**Vitamin H transporter 1 (vht1) in Schizosaccharomyces pombe**

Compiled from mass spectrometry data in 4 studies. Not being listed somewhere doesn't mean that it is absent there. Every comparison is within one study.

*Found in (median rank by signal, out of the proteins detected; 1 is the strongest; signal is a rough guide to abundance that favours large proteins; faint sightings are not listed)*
cultured cells | #490 of 3000 (2 studies, 340 to 650)

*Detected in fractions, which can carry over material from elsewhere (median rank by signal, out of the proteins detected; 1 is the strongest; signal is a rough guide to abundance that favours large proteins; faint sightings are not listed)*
cultured cells, culture medium | #55 of 2800 (1 study)

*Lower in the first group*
thiamine (3 h, slp1 repression) vs no thiamine (3 h), in fission yeast p41-nmt1:slp1 cells grown in EMM: 1.6-fold (n=4)
thiamine (4 h, slp1 repression) vs 0 h, in fission yeast p41-nmt1:slp1 cells grown in EMM: 2.9-fold (n=4)
thiamine (5 h, slp1 repression) vs 0 h, in fission yeast p41-nmt1:slp1 cells grown in EMM: 3.4-fold (n=4)
thiamine (6 h, slp1 repression) vs 0 h, in fission yeast p41-nmt1:slp1 cells grown in EMM: 4.9-fold (n=4)
phosphate-free medium for 4 h vs before starvation, in Schizosaccharomyces pombe whole-cell lysates: 3.2-fold
phosphate-free medium for 8 h vs before starvation, in Schizosaccharomyces pombe whole-cell lysates: 17-fold
phosphate-free medium for 12 h vs before starvation, in Schizosaccharomyces pombe whole-cell lysates: 19-fold
phosphate-free medium for 24 h vs before starvation, in Schizosaccharomyces pombe whole-cell lysates: 25-fold
phosphate starvation for 12 h vs phosphate-replete medium, in culture medium of Schizosaccharomyces pombe cells grown in defined synthetic medium for 12 h: 3.7-fold (n=3)